## dHYPK GEO07882p1 in Drosophila melanogaster

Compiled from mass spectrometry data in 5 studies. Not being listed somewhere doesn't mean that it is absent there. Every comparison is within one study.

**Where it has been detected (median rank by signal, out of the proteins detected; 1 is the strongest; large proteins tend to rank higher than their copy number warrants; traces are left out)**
- embryo [no. 630 of 1600 (1 study)]
- testis [no. 1300 of 5700 (1 study)]
- S2 cells (Drosophila melanogaster with Cricket paralysis virus) [no. 860 of 1400 (1 study)]
- S2 cells [no. 880 of 1400 (1 study)]
- larva [no. 1800 of 5100 (2 studies, 940 to 2600)]
- prepupa [no. 2200 of 6900 (1 study)]

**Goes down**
- POLγ exonuclease-deficient mtDNA mutator vs tamas wild-type control — fat body of third instar Drosophila melanogaster larvae — 1.6-fold (n=4)